# Cst5 Cystatin-D in Mus musculus

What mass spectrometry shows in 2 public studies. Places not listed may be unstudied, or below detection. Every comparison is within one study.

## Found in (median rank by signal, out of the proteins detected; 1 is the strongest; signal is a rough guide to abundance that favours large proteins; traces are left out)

• saliva; no. 28 of 2700 (1 study)
• sublingual gland; no. 380 of 3900 (1 study)
• submandibular gland; no. 1000 of 3900 (1 study)